Rattus norvegicus Mrpl38 (Large ribosomal subunit protein mL38)

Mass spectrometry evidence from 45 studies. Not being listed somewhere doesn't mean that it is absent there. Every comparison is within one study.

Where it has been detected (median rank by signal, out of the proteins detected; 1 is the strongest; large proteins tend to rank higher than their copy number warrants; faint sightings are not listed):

atrial cardiomyocytes — rank 1000 of 4400 (1 study)
kidney — rank 1400 of 5100 (5 studies, 1300 to 2400)
heart — rank 1300 of 4300 (8 studies, middle half 1000 to 1900)
NR8383 cells — rank 1300 of 3700 (2 studies, 880 to 1800)
left ventricle — rank 1600 of 5400 (1 study)
heart ventricle — rank 1100 of 2100 (1 study)
R28 cells — rank 1600 of 4200 (1 study)
NR8383 macrophages — rank 900 of 1300 (1 study)
right ventricle — rank 1800 of 5300 (1 study)
INS-1 832/13 cells — rank 1500 of 3200 (1 study)
skeletal muscle — rank 1300 of 2600 (2 studies, 1200 to 1500)
primitive heart tube — rank 2300 of 7100 (1 study)
kidney tubules — rank 2200 of 5900 (1 study)
heart primordium — rank 2500 of 7200 (1 study)
INS-1E cells — rank 3000 of 10000 (1 study)
spinal cord — rank 2200 of 5500 (2 studies, 2100 to 2400)
right atrium — rank 2300 of 5700 (1 study)
testis — rank 2000 of 4200 (2 studies, 2000 to 2100)
left atrium — rank 2400 of 5600 (1 study)
liver — rank 2200 of 4100 (3 studies, 1500 to 2900)
heart left ventricle — rank 2000 of 3400 (3 studies, 1500 to 2100)
INS-1 cells — rank 2500 of 5000 (1 study)
bone marrow mesenchymal stromal cells — rank 3100 of 7300 (1 study)
RCS cells — rank 2100 of 3400 (1 study)
glomerulus — rank 3000 of 6200 (1 study)
cardiomyocytes — rank 2300 of 3500 (4 studies, 840 to 2800)
cultured neuronal cells — rank 3100 of 6300 (1 study)
prostate — rank 2400 of 3900 (1 study)
hippocampus — rank 3700 of 8000 (3 studies, 3600 to 3900)
lung — rank 3000 of 5100 (1 study)
spermatids — rank 2800 of 4200 (1 study)
Sertoli cells — rank 2900 of 4400 (1 study)
frontal cortex — rank 3700 of 6700 (1 study)
spermatocytes — rank 3000 of 4300 (1 study)
neurointermediate lobe of pituitary — rank 3900 of 7000 (1 study)
cortical neurons — rank 3200 of 4700 (1 study)

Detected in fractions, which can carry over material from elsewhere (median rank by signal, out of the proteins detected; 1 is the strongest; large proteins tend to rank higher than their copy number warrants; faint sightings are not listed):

liver, microsomes — rank 1200 of 5400 (1 study)
INS-1E cells, membranes — rank 1600 of 9300 (1 study)
INS-1E cells, nucleus — rank 2700 of 9300 (1 study)

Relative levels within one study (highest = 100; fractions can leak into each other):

left ventricle 100, right ventricle 77, right atrium 53, left atrium 44
kidney 100, skeletal muscle 65, testis 47, lung 25
fractions of INS-1E cells: membranes 100, nucleus 52, whole 48

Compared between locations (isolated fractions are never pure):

membrane fraction vs total lysate — Rattus norvegicus INS-1E cells — 1.7x higher (n=3)
kidney vs lung — Rattus norvegicus — 6.2x higher (n=8, technical repeats)
left atrium vs left ventricle — heart tissue of rats — 2.3x lower (n=3)
lung vs kidney — Rattus norvegicus — 4.3x lower (n=4)
testis vs kidney — Rattus norvegicus — 2x lower (n=4)